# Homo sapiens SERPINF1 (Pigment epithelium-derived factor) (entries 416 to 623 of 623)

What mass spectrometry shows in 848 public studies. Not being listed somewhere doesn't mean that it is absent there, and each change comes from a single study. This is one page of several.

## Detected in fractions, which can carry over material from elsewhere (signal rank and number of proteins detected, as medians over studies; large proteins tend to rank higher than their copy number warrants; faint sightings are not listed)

- HBEC34-KT cells, culture medium: rank 250 of 1400 (1 study)
- H2228 cells, culture medium: rank 250 of 1300 (1 study)
- omentum, extracellular matrix: rank 190 of 730 (1 study)
- carotid atherosclerotic plaque, extracellular vesicles: rank 220 of 980 (2 studies, 170 to 280)
- retinal pigment epithelium, mitochondria-enriched fraction: rank 500 of 4100 (1 study)
- cardiac progenitor cells, extracellular vesicles: rank 240 of 880 (1 study)
- primary hepatocytes, culture medium: rank 240 of 870 (1 study)
- ascites, extracellular vesicles: rank 330 of 1600 (2 studies, 320 to 340)
- retina, extracellular vesicles: rank 310 of 1300 (1 study)
- aorta, anion exchange early peak: rank 300 of 1200 (1 study)
- platelets, secretome: rank 380 of 1900 (1 study)
- retina, RIPA buffer extract: rank 600 of 4600 (1 study)
- colorectal cancer organoids, culture medium: rank 550 of 3700 (1 study)
- neuroblastoma xenograft, plasma membrane: rank 560 of 3300 (1 study)
- brain microvessels, microvessels: rank 400 of 1600 (1 study)
- PANC-1 cells, culture medium: rank 380 of 1400 (2 studies, 320 to 440)
- H1975 cells, culture medium: rank 350 of 1200 (1 study)
- colorectal cancer cell lines, culture medium: rank 690 of 4100 (1 study)
- WI-26 fibroblasts, culture medium: rank 500 of 2000 (1 study)
- SiHa cells, cytoplasm: rank 530 of 2200 (1 study)
- lung, soluble fraction: rank 570 of 2300 (1 study)
- SUIT-2 cells, culture medium: rank 530 of 1900 (1 study)
- HIPEC cells, extracellular vesicles: rank 670 of 2200 (1 study)
- lung cancer cell lines, culture medium: rank 980 of 4100 (1 study)
- LS1034 cells, culture medium: rank 1600 of 5700 (1 study)

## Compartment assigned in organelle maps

- nucleus (UniProt gives secreted and melanosome): NCI-H727 cells
- cytosol, including cytoskeleton (UniProt gives secreted and melanosome): NCI-H322 cells
- golgi apparatus (UniProt gives secreted and melanosome): SGBS adipocytes

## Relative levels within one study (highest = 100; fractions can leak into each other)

- soft tissue cancer cell lines 100, autonomic ganglia cancer cell lines 89, liver cancer cell lines 83, stomach cancer cell lines 35, down to kidney cancer cell lines 14
- BT-20 cells 100, HCC1419 cells 45, HCC1143 cells 29, MCF7 cells 26, down to T47D cells 16
- HCC2157 cells 100, HCC1599 cells 40, BT-549 cells 37, MDA-MB-231 cells 31, down to SUM185PE cells 28
- hepatocytes 100, liver sinusoidal endothelial cells 2
- subcutis 100, dermis 24, stratum corneum 16, epidermis 14
- dermal fibroblasts culture medium 100, adipose-derived mesenchymal stromal cells culture medium 72, dermal fibroblasts extracellular vesicles 2, adipose-derived mesenchymal stromal cells extracellular vesicles 1
- Kasumi-10 cells 100, COG-LL-355h cells 43, NALM-16 cells 28, TANOUE cells 26, down to MHH-CALL-2 cells 6
- skull 100, vertebra 28, pelvis 21
- stromal vascular fraction 100, white adipose tissue 40, adipocytes 18
- HepG2 cells 100, Huh7 cells 74, SNU-387 cells 73, Hep3B cells 70, down to PLC/PRF/5 cells 9
- HepG2 cells 100, K562 cells 25, U2OS cells 2, Jurkat cells 1, down to LNCaP cells 1
- HepG2 cells 100, Huh7 cells 73, SNU-387 cells 72, Hep3B cells 70, down to PLC/PRF/5 cells 9
- fractions of blood plasma: depleted of abundant proteins 100, extracellular vesicles 39, whole 35
- MOLM-16 cells 100, NOMO-1 cells 47, K562 cells 19
- fractions of MDA-MB-231 cells: large extracellular vesicles 100, small extracellular vesicles 61, motile vesicles 3, blebbisomes 1

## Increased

- vemurafenib (24 h) vs untreated [human A375 melanoma cells]: 1.9× (n=3)
- bleomycin (60 ug/mL, 72 h) vs DMSO control [human A549 lung adenocarcinoma cells]: 1.8× (n=5)
- severe vs mild COVID-19 [extracellular vesicles isolated from human blood plasma]: 1.6× (n=8)
- adipogenic differentiation (14 days) vs undifferentiated [human bone marrow-derived mesenchymal stromal cells expanded in culture]: 4.8× (n=5)
- alpha variant SARS-CoV-2 (7 days) vs not infected [human Calu-3 lung adenocarcinoma cells]: 1.3× (n=3)
- high-grade (degraded) vs low-grade (intact) cartilage from the same patients [chondrocytes freshly isolated from knee cartilage of people with osteoarthritis]: 1.4× (n=68)
- tazemetostat vs DMSO, wild-type HIV-1 infection [human CD4+ T cells infected in vitro with wild-type HIV-1]: 1.6× (n=6)
- microsatellite stable colorectal cancer vs healthy colon [newly synthesized secreted proteins in culture medium of patient-derived colon organoids]: 3.3× (n=3)
- colorectal cancer vs adenoma [colorectal carcinoma tissue vs colorectal adenoma tissue]: 2.3× (n=30)
- wild-type anastellin (30 µM, 24 h) vs untreated [conditioned basal media from primary human coronary artery smooth muscle cells]: 1.9× (n=3)
- L37AY40A mutant anastellin (30 µM, 24 h) vs untreated [conditioned basal media from primary human coronary artery smooth muscle cells]: 2.2× (n=3)
- covalent PIN1 inhibitor CL41 vs DMSO [cultured human cells]: 1.4× (n=2)
- covalent PIN1 inhibitor CL71 vs DMSO [cultured human cells]: 1.3× (n=2)
- covalent PIN1 inhibitor CL74 vs DMSO [cultured human cells]: 1.8× (n=2)
- rosiglitazone vs solvent control [adipocytes differentiated in culture from stromal vascular fraction cells of human subcutaneous adipose tissue]: 2.8× (n=7)
- embryoid body differentiation vs undifferentiated stem cells [embryoid bodies differentiated from human H9 embryonic stem cells vs human H9 embryonic stem cells]: 3.1× (n=3)
- TM9SF2 knockdown vs non-targeting shRNA control [human H460 lung cancer cells]: 1.5× (n=3)
- testosterone, follistatin and myokine cocktail combined vs untreated [human embryonic stem cell-derived skeletal muscle myotubes (GENEA016 line) differentiated in culture]: 2.2× (n=3)
- MVA infection (18 h) vs mock-infected [human HFFF-TERT telomerase-immortalised foreskin fibroblasts]: 2.6× (n=2)
- MVA infection with cytosine arabinoside (18 h) vs mock-infected [human HFFF-TERT telomerase-immortalised foreskin fibroblasts]: 2.3× (n=2)
- CAVIN1 knockdown vs non-targeting control siRNA [human HT-29 colorectal adenocarcinoma cells]: 2.4× (n=6)
- 10 mM FAC vs untreated [human Huh7 hepatoma cells]: 2.4× (n=4)
- 10 mM FAC with copper vs untreated [human Huh7 hepatoma cells]: 3.1× (n=4)
- hydrogen peroxide (2 h, lysed 24 h later) vs untreated [proliferative early-passage human IMR90 lung fibroblasts]: 2.2× (n=3)
- day 11 of differentiation vs day 0 iPSCs [human Ff-I01 iPSCs differentiated into hepatocyte-like cells in 2D culture]: 3.1× (n=3)
- day 13 of differentiation vs day 0 iPSCs [human Ff-I01 iPSCs differentiated into hepatocyte-like cells in 2D culture]: 13× (n=3)
- day 17 of differentiation vs day 0 iPSCs [human Ff-I01 iPSCs differentiated into hepatocyte-like cells in 2D culture]: 7.8× (n=2)
- day 21 of differentiation vs day 0 iPSCs [human Ff-I01 iPSCs differentiated into hepatocyte-like cells in 2D culture]: 5.8× (n=3)
- pitavastatin (24 h) vs DMSO, in BRAF-inhibitor resistant cells [human K029A melanoma cells]: 1.9× (n=3)
- CDS2 knockout vs control sgRNA [human K562 leukemia cells]: 1.6× (n=4)
- ATP6V1E1 knockdown vs non-targeting control [lysosomes isolated by Lyso-IP from human K562 CRISPRi cells (total lysosomal extract)]: 3.4× (n=3)
- differentiation day 1 (24 h) vs proliferating myoblasts (day -1) [immortalized human KM155C25 skeletal muscle satellite cells]: 1.4× (n=3)
- differentiation day 2 (48 h) vs proliferating myoblasts (day -1) [immortalized human KM155C25 skeletal muscle satellite cells]: 1.5× (n=3)
- differentiation day 3 (72 h) vs proliferating myoblasts (day -1) [immortalized human KM155C25 skeletal muscle satellite cells]: 2.3× (n=3)
- differentiation day 4 (96 h) vs proliferating myoblasts (day -1) [immortalized human KM155C25 skeletal muscle satellite cells]: 2.5× (n=3)
- HFrEF without right ventricular dysfunction vs non-failing donor hearts [left ventricular myocardium of human hearts]: 2.1× (n=10)
- HFrEF with right ventricular dysfunction vs non-failing donor hearts [left ventricular myocardium of human hearts]: 2.3× (n=10)
- hepatocellular carcinoma tumor vs adjacent non-tumor tissue [liver tissue from patients with hepatocellular carcinoma]: 2× (n=124)
- hepatocellular carcinoma tumor vs matched adjacent non-tumor tissue [liver tissue of hepatocellular carcinoma patients]: 2.7× (n=8)
- severe alcohol-related hepatitis vs healthy liver [RIPA-soluble protein fraction of human liver tissue]: 3.2× (n=11)
- severe alcohol-related hepatitis vs alcohol-related cirrhosis [RIPA-soluble protein fraction of human liver tissue]: 2.1× (n=12)
- idiopathic pulmonary fibrosis vs non-ILD control [insoluble ECM fraction of human lung tissue]: 14× (n=5)
- idiopathic pulmonary fibrosis vs non-ILD control [soluble protein fraction of human lung tissue]: 2.6× (n=5)
- long-term estrogen-deprived (LTED) cells in their own estrogen-free medium vs parental cells in normal medium [human MCF7 breast cancer cells]: 3× (n=3)
- WEHI-092 (6 h) vs DMSO [human MDA-MB-231 breast cancer cells]: 1.7× (n=5)
- IGF1 supplementation vs none, day 3 of differentiation [primary human myotubes differentiated in culture from skeletal muscle myoblasts in serum-free medium]: 5.3× (n=4)
- IGF1 supplementation vs none, day 5 of differentiation [primary human myotubes differentiated in culture from skeletal muscle myoblasts in serum-free medium]: 2.4× (n=4)
- IGF1 supplementation vs none, day 7 of differentiation [primary human myotubes differentiated in culture from skeletal muscle myoblasts in serum-free medium]: 3.1× (n=4)
- IGF1 supplementation vs none, day 8 of differentiation [primary human myotubes differentiated in culture from skeletal muscle myoblasts in serum-free medium]: 2.6× (n=4); this study has 3 more such comparisons
- EZH2 inhibitor vs DMSO [human OCI-Ly8 diffuse large B cell lymphoma cells]: 1.9× (n=4)
- DOT1L inhibitor plus EZH2 inhibitor vs DMSO [human OCI-Ly8 diffuse large B cell lymphoma cells]: 1.8× (n=4)
- doxycycline-induced CDS2 knockout vs DMSO vehicle [human OMM2.5 uveal melanoma cells expressing Cas9 with a doxycycline-inducible CDS2 sgRNA]: 1.9× (n=3)
- BCL2 inhibitor (72 h) vs DMSO [human high-grade serous ovarian cancer cells]: 3.7× (n=3)
- MEK inhibitor (72 h) vs DMSO [human high-grade serous ovarian cancer cells]: 1.9× (n=3)
- vvDD-IL2 vaccinia virus infection vs mock [human PANC-1 pancreatic carcinoma cells]: 1.7× (n=4)
- acinar cell carcinoma vs normal [formalin-fixed paraffin-embedded pancreas tissue from people]: 3.1× (n=9)
- pancreatoblastoma vs normal [formalin-fixed paraffin-embedded pancreas tissue from people]: 3× (n=9)
- pancreatic ductal adenocarcinoma vs normal [formalin-fixed paraffin-embedded pancreas tissue from people]: 11× (n=9)
- day 18 vs day 0 of neuronal induction, 2D culture [human ReNcell neural stem cells differentiated into neurons]: 1.4× (n=2)
- HFrEF with right ventricular dysfunction vs non-failing donor hearts [right ventricular myocardium of human hearts]: 1.9× (n=10)
- 10 µM TBBPA vs DMSO (8 days) [in vitro differentiated human SGBS adipocytes]: 1.7× (n=4)
- 10 µM TCBPS vs DMSO (8 days) [in vitro differentiated human SGBS adipocytes]: 1.8× (n=4)
- FT671 vs DMSO, undifferentiated [human SH-SY5Y neuroblastoma cells]: 5.3× (n=3)
- keloid scar vs adjacent normal skin [normal skin tissue adjacent to keloid scars from patients]: 2.9× (n=6)
- elexacaftor/tezacaftor/ivacaftor therapy (3 months) vs before therapy, in cystic fibrosis [sputum of adults and adolescents]: 2.7× (n=33)
- primary ciliary dyskinesia vs cystic fibrosis before therapy [sputum of adults and adolescents]: 9.2× (n=29)
- primary ciliary dyskinesia vs cystic fibrosis on elexacaftor/tezacaftor/ivacaftor therapy [sputum of adults and adolescents]: 3.3× (n=29)
- ELX/TEZ/IVA treatment vs baseline before treatment [sputum of people with cystic fibrosis]: 4× (n=23)
- EZH2 inhibitor vs DMSO [human SU-DHL-6 diffuse large B cell lymphoma cells]: 1.8× (n=4)
- DOT1L inhibitor plus EZH2 inhibitor vs DMSO [human SU-DHL-6 diffuse large B cell lymphoma cells]: 2.2× (n=4)
- hypoxia vs normoxia, both at pH 6.4 [human SW1222 colorectal cancer cells]: 1.7× (n=3)
- acidic pH 6.4 vs pH 7.4, both in hypoxia [human SW1222 colorectal cancer cells]: 1.6× (n=3)
- SW620 vs SW480 cells [human SW620 colorectal adenocarcinoma cells vs human SW480 colorectal adenocarcinoma cells]: 1.9× (n=3)
- MVA infection (12 h) vs mock-infected (12 h) [PMA-differentiated human THP-1 macrophages]: 3.1× (n=2)
- MVA infection with cytosine arabinoside (12 h) vs mock-infected (12 h) [PMA-differentiated human THP-1 macrophages]: 3× (n=2)
- CKD stage 3 vs healthy controls [urine of adult people]: 3.2× (n=6)
- CKD stage 5 vs healthy controls [urine of adult people]: 44× (n=6)
- CKD stage 5 vs CKD stage 1 [urine of adult people]: 43× (n=9)
- recipients 4 weeks after transplantation vs donors before transplantation [urine of people in living kidney transplantation]: 4.4× (n=23)
- reconditioning with whole blood vs decellularized [tissue-engineered human veins]: 1.6× (n=15)
- osteoblastic vs osteolytic prostate cancer bone metastasis [decalcified lumbar vertebral cancellous bone from human cadavers]: 2.2× (n=14)

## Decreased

- adrenocortical tumour vs normal adrenal tissue [adrenal gland tissue from children]: 2.4× (n=32)
- osteogenic induction for 14 days vs growth medium (day 0), mock control cells [human ASC/TERT1 adipose-derived mesenchymal stem cells carrying an empty vector]: 2.5× (n=3)
- osteogenic induction for 14 days vs growth medium (day 0), control shRNA cells [human ASC/TERT1 adipose-derived mesenchymal stem cells carrying a control shRNA vector]: 1.8× (n=3)
- 7 days storage vs immediate processing, citrate tube [large extracellular vesicles isolated from blood plasma of healthy adults]: 25× (n=3)
- CHIR99021 vs untreated [concentrated conditioned medium of human bone marrow-derived multipotent stromal cells cultured in serum-free medium]: 1.9× (n=4)
- CHIR99021 plus IFN-gamma vs untreated [concentrated conditioned medium of human bone marrow-derived multipotent stromal cells cultured in serum-free medium]: 1.8× (n=4)
- prototypic OROV BeAn infection vs mock [brain organoids derived from human induced pluripotent stem cells]: quantified only in Mock (n=3)
- novel reassortant OROV infection vs mock [brain organoids derived from human induced pluripotent stem cells]: quantified only in Mock (n=3)
- 3D culture vs 2D culture [human C3A hepatocellular carcinoma cells]: 2× (n=3)
- complicated lesion vs atheromatous plaque [human carotid artery tissue]: quantified only in atheroma (n=5)
- complicated lesion vs atheromatous plaque [human carotid artery tissue]: quantified only in Atheroma (n=5)
- colorectal cancer tumor vs adjacent normal tissue [colon tissue from colorectal cancer patients]: 1.7× (n=45)
- cortical organoids (IDMA medium) vs undifferentiated iPSCs [10-week cortical organoids differentiated from human induced pluripotent stem cells vs human induced pluripotent stem cells (UCLiOO017-A-1 line)]: quantified only in iPSC (n=3)
- embryoid body differentiation vs undifferentiated stem cells [embryoid bodies differentiated from human HS980 embryonic stem cells vs human HS980 embryonic stem cells]: 2× (n=3)
- MLN4924 (2 µM, 24 h) vs DMSO [human HEK293T cells]: 1.9× (n=3)
- chronic heat stress 39 °C for 1 day vs 37 °C, Hsp90α knockout [human HEK293T cells]: 2.2× (n=3)
- TSPAN2 overexpression vs CD63 overexpression [extracellular vesicles from human HEK-293T cells]: 1.8× (n=3)
- TSPAN3 overexpression vs CD63 overexpression [extracellular vesicles from human HEK-293T cells]: 2.3× (n=3)
- PNPLA3-I148M vs wild-type PNPLA3 [human Hep3B hepatoma cells with endogenous PNPLA3 (HiBiT-tagged)]: 1.5× (n=8)
- PNPLA3-I148M vs wild-type PNPLA3, both treated with oleic acid for 16 h [human Hep3B hepatoma cells with endogenous PNPLA3 (HiBiT-tagged)]: 1.7× (n=8)
- serum-free substitute vs fetal bovine serum at seeding, 3 weeks culture [3D spheroids of primary human hepatocytes]: 1.7× (n=4)
- diclofenac plus interleukin-6 vs interleukin-6 alone [human HepG2 hepatoma cells]: 1.7× (n=3)
- diclofenac vs DMSO vehicle [human HepG2 hepatoma cells]: 1.9× (n=3)
- MERS-CoV infection (24 h) vs mock [human Huh7 hepatoma cells]: 1.8× (n=3)
- 5 uM alpha-amanitin (24 h) vs DMSO control [secretome (conditioned medium) of human Huh-7 cells]: 2.6× (n=2)
- Zika virus infection vs mock, in empty-vector control cells [human Huh7.5 hepatoma cells transduced with lentivirus]: quantified only in control mock (n=4)
- dengue virus 2 infection vs mock, in empty-vector control cells [human Huh7.5 hepatoma cells transduced with lentivirus]: 3.4× (n=5)
- Inflachromene (5 days) vs untreated [proliferative early-passage human IMR90 lung fibroblasts]: 9.2× (n=3)
- Ngn2-induced neurons (18 days) vs hiPSCs [human hiPSC-derived Ngn2-induced neurons vs human hiPSCs]: 3.7× (n=2)
- iPSC 201B7 vs parental dermal fibroblasts [human induced pluripotent stem cells 201B7 vs human dermal fibroblasts HDF1388 in culture]: 3.2× (n=3)
- erdafitinib-resistant vs parental [human JMSU1 bladder cancer cells]: 2.6× (n=3)
- chronic BRAF-inhibitor resistant vs parental, both DMSO-treated [human K029A melanoma cells]: 11× (n=3)
- pitavastatin plus GGPP vs pitavastatin alone, in BRAF-inhibitor resistant cells [human K029A melanoma cells]: 1.3× (n=3)
- hepatocellular carcinoma vs intrahepatic cholangiocarcinoma on normal liver [fresh-frozen tumour tissue from patients with liver or bile duct cancers]: 2× (n=6)
- co-culture with neural progenitor cells vs spheroids alone [human MCF-7 breast cancer cells FACS-sorted from 3D spheroids]: 2× (n=4)
- cisplatin-resistant vs cisplatin-sensitive [human MDA-MB-231 triple-negative breast cancer cells]: 2.1× (n=3)
- palbociclib (7 days) vs DMSO [serum-free culture medium of human MDA-MB-231 breast cancer cells]: 1.8× (n=3)
- SETDB1 knockdown vs control siRNA, both with TGFb1 [conditioned medium of immortalized Duchenne muscular dystrophy human myotubes]: 1.7× (n=3)
- SARS-CoV-2 infection (72 h) vs mock infection [primary human nasal epithelial cells differentiated at air-liquid interface]: 1.8× (n=6)
- IFN-γ (48 h) vs no IFN-γ, both with negative control siRNA [human NCI-H1944 lung adenocarcinoma cells]: 1.5× (n=3)
- IFN-γ (24 h) vs no IFN-γ, both with PTP4A1 siRNA [human NCI-H1944 lung adenocarcinoma cells]: 1.9× (n=3)
- SHP099 vs DMSO [conditioned medium of human pancreatic stellate cells]: 1.6× (n=3)
- day 3 vs day 0 of neuronal induction, 3D culture [human ReNcell neural stem cells differentiated into neurons]: 2.2× (n=2)
- day 8 vs day 0 of neuronal induction, 3D culture [human ReNcell neural stem cells differentiated into neurons]: 1.7× (n=2)
- day 18 vs day 0 of neuronal induction, 3D culture [human ReNcell neural stem cells differentiated into neurons]: 1.7× (n=2)
- 12 h after enzymatic dissociation vs undissociated monolayer [human induced pluripotent stem cell-derived retinal pigment epithelium monolayers]: 2.6× (n=3)
- 48 h after enzymatic dissociation vs undissociated monolayer [human induced pluripotent stem cell-derived retinal pigment epithelium monolayers]: 2.7× (n=3)
- differentiation for 10 days vs undifferentiated, wild type [human SH-SY5Y neuroblastoma cells]: 1.7× (n=3)
- psoriatic lesional skin vs healthy skin [skin biopsies of human volunteers and psoriasis patients]: 3.5× (n=5)
- 2 days after wounding vs 1 day after wounding [full-thickness skin biopsies from leg wounds of healthy older adults]: 1.9× (n=14)
- 7 days after wounding vs 1 day after wounding [full-thickness skin biopsies from leg wounds of healthy older adults]: 1.4× (n=14)
- periprosthetic joint infection vs non-infectious arthroplasty failure [sonicate fluid from arthroplasty components removed at revision surgery from people]: 1.6× (n=24)
- semantic dementia vs non-demented controls [laser-microdissected grey matter of temporal cortex from human post-mortem brain]: 1.6× (n=22)
- TNF plus cycloheximide (4 h) vs before treatment [culture supernatant of human THP-1 cells]: 5× (n=4)
- TNF plus cycloheximide (24 h) vs before treatment [culture supernatant of human THP-1 cells]: 12× (n=4)
- M1 polarisation (IFN-γ and LPS) vs unpolarised M0 [serum-free conditioned medium from PMA-differentiated human THP-1 macrophages]: 4.8× (n=3)
- temozolomide for 6 days vs untreated [human U251 glioblastoma cells under continuous temozolomide treatment]: 1.9× (n=5)
- temozolomide for 21 days vs untreated [human U251 glioblastoma cells under continuous temozolomide treatment]: 1.5× (n=5)
- 100 mM ethanol for 48 h vs untreated [human VL-17A cells (HepG2 derivative overexpressing alcohol dehydrogenase and CYP2E1)]: 2.1× (n=5)

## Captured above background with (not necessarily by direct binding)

- AHA-labeled newly synthesized protein enrichment vs methionine-only negative control, both untreated [newly synthesized proteins enriched by click chemistry from culture medium of human A375 melanoma cells]: quantified only in AHA control (n=4)
- 3xFLAG-AMBRA1 pull-down vs 3xFLAG alone, both with pevonedistat [anti-FLAG pull-downs from human CHLA-266 atypical teratoid rhabdoid tumor cells]: 2.5× (n=5)

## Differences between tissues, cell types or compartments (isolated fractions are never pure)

- primary adipocytes vs stromal vascular fraction [Homo sapiens]: 4.9× lower (n=7)
- anion exchange late peak vs protein extract [guanidine-HCl extracts of thoracic aortic aneurysm tissue from patients]: 1.9× lower (n=4)
- EV-rich SEC fraction vs bulk protein SEC fraction [Homo sapiens ascites]: 8× lower (n=12)
- CAF secretome vs colorectal cancer cell secretome [Homo sapiens culture medium]: 2.6× higher (n=9)
- P1 subpopulation vs unfractionated bulk sEVs [Homo sapiens cardiac progenitor cells extracellular vesicles]: 2.7× lower (n=4)
- nucleus vs cytosol, resting cells [Homo sapiens CD4+ T cells]: 1.9× higher (n=3)
- isolated cerebral vessels vs bulk cortical tissue [cortical brain tissue of healthy adult humans]: 1.9× lower (n=4)
- extracellular vesicles vs input CSF [Homo sapiens cerebrospinal fluid]: 4.2× lower (n=2, technical repeats)
- supermeres vs extracellular vesicle pellet, 2D culture [conditioned medium of human DiFi colorectal cancer cells]: quantified only in Supermere 2D (n=3)
- epithelium overlying fibroblastic foci vs IPF alveoli [laser-capture microdissected formalin-fixed lung tissue from humans]: 2.8× higher (n=11)
- fibroblastic focus vs adjacent alveoli [Homo sapiens]: 3× higher (n=6)
- fibroblastic foci vs IPF alveoli [laser-capture microdissected formalin-fixed lung tissue from humans]: 18× higher (n=12)
- HepG2 cells vs PH5CH hepatocytes [Homo sapiens]: 1.8× higher (n=3)
- HLE cells vs PH5CH hepatocytes [Homo sapiens]: 4.9× lower (n=3)
- left atrium vs left ventricle [human heart tissue biopsies from patients undergoing mitral valve surgery]: 3.9× higher (n=3)
- liver sinusoidal endothelial cells vs hepatocytes [Homo sapiens]: 52× lower (n=3)
- MoVes vs small EVs [extracellular vesicles from human MDA-MB-231 breast cancer cells]: 19× lower (n=3)
- stroma vs tumor epithelium [Homo sapiens]: 12× higher (n=15)
- PC3 vs 22RV1 cells, both vehicle controls in full medium [Homo sapiens]: 2.1× lower (n=2)
- red blood cells vs dermal interstitial fluid [Homo sapiens]: 250× lower (n=5)
- skull vs pelvis [Homo sapiens]: 4.8× higher (n=15)
- skull vs vertebra [Homo sapiens]: 3.5× higher (n=15)
- subacromial bursa vs supraspinatus tendon [Homo sapiens]: 5.5× lower (n=7)